# Bfar Bifunctional apoptosis regulator in Mus musculus

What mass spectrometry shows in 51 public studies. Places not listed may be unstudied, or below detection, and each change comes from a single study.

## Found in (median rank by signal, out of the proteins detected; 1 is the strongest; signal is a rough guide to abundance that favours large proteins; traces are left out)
- cortical astrocytes	no. 3400 of 6500 (1 study)
- fetal liver HSPCs	no. 2600 of 3800 (1 study)
- MIN6 cells	no. 4000 of 8300 (1 study)
- cortex	no. 3700 of 6700 (1 study)
- intestinal epithelial cells	no. 4000 of 7300 (1 study)
- gonadal white adipocytes	no. 4200 of 7600 (1 study)
- cerebral cortex	no. 4000 of 7000 (1 study)
- N9 microglia	no. 4000 of 6300 (1 study)
- NSC-34 cells	no. 4000 of 6300 (1 study)
- liver	no. 4100 of 6400 (15 studies, middle half 3600 to 4600)
- striatum	no. 4800 of 8800 (1 study)
- fibroblasts	no. 4600 of 7900 (1 study)
- hepatocytes	no. 4400 of 7100 (2 studies, 3700 to 5200)
- subcutaneous adipose tissue	no. 5000 of 8700 (1 study)
- brown adipose tissue	no. 4800 of 7900 (1 study)
- bone marrow-derived macrophages	no. 4600 of 7200 (2 studies, 3900 to 5300)
- colon epithelial cells	no. 4600 of 6800 (1 study)
- embryonic fibroblasts	no. 5100 of 8500 (2 studies, 4900 to 5300)
- hippocampal neurons	no. 5000 of 8000 (1 study)
- brain	no. 5000 of 7500 (3 studies, 3600 to 6900)
- visceral adipose tissue	no. 5400 of 8700 (1 study)
- brain endothelial cells	no. 4900 of 7200 (1 study)
- primary neurons	no. 5700 of 9200 (1 study)
- hepatoma cells	no. 5700 of 8600 (1 study)
- pancreas	no. 5500 of 7900 (1 study)
- dorsal root ganglion	no. 5800 of 8800 (2 studies, 5300 to 6400)
- lung	no. 6700 of 9700 (1 study)
- kidney	no. 7400 of 11000 (1 study)

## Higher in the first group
- membrane fraction of bone marrow cells from INR leukemic mice co-cultured with bone marrow endothelial cells; Compound 27 Elovl1 inhibitor (7 days) vs vehicle: 1.5× (n=3)
- bone marrow-derived macrophages differentiated in vitro with M-CSF from C57BL/6J mice; LPS (10 ng/ml, 24 h) vs untreated: 1.8× (n=4)
- primary CD4+ T cells from mice transduced with an empty vector; CD3/CD28 activation for 48 h vs non-stimulated, empty vector: 1.5× (n=4)
- cytoplasmic fraction of livers from 3-month-old C57BL/6 mice; hepatocyte-specific Atg7 knockout vs control: 2.3×
- sorted male germ cells from mouse testis; zygotene vs leptotene spermatocytes: 1.5× (n=3)
- subcutaneous white adipose tissue of male C57BL/6J mice; cold (5 °C) vs thermoneutral (30 °C), 3 weeks: 1.6× (n=5)

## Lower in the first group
- bone marrow-derived macrophages differentiated in vitro with M-CSF from C57BL/6J mice; LPS plus dexamethasone vs LPS alone (24 h): 1.7× (n=4)
- decellularized extracellular matrix of colon from mice; DSS colitis day 80 vs healthy: 1.9× (n=5)
- medium conditioned for 24 h by gonadal white adipose tissue adipocytes from high-fat-diet-fed mice; medium from Atg7 knockout adipocytes vs medium from wild type adipocytes, both on high-fat diet: 2.2× (n=4)
- right ventricle of mice; Pkp2 conditional knockout vs control: 1.5× (n=5)
- sciatic nerve of C57BL/6J mice; 14-week-old vs 4-week-old females: quantified only in female 4 wk (n=3)